# Ribonucleoside-diphosphate reductase large subunit (RIR1), Human herpesvirus 1

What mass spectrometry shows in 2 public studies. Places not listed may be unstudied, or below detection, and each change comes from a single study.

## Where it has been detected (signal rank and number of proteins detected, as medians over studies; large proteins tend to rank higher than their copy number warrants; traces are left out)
* mature monocyte-derived dendritic cells (Homo sapiens with human herpesvirus 1) | #78 of 3800 (1 study)
* monocyte-derived mature dendritic cells (Homo sapiens with Human alphaherpesvirus 1) | #86 of 3900 (1 study)
* mature monocyte-derived dendritic cells (Homo sapiens with human herpesvirus 2) | #90 of 3800 (1 study)
* monocyte-derived mature dendritic cells (Homo sapiens with Human alphaherpesvirus 2) | #94 of 3900 (1 study)
* mature monocyte-derived dendritic cells | #380 of 3800 (1 study)
* iPSC-derived neurons (Homo sapiens with Human alphaherpesvirus 1) | #1200 of 8400 (1 study)

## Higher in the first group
* HSV-1 (MOI 0.1, 5 days) vs mock infection [human iPSC-derived (KOLF2.1J) neurons differentiated for 21 days]: 22x (n=3)
* HSV-1 (MOI 1, 5 days) vs mock infection [human iPSC-derived (KOLF2.1J) neurons differentiated for 21 days]: 26x (n=3)
* HSV-1 (MOI 5, 5 days) vs mock infection [human iPSC-derived (KOLF2.1J) neurons differentiated for 21 days]: 20x (n=3)
* HSV-1 infection (8 h) vs mock infection [monocyte-derived mature dendritic cells generated in culture from human blood]: 5x (n=3)
* HSV-2 infection (8 h) vs mock infection [monocyte-derived mature dendritic cells generated in culture from human blood]: 4.8x (n=3)
* HSV-2 infection (16 h) vs mock infection [monocyte-derived mature dendritic cells generated in culture from human blood]: 6.5x (n=3)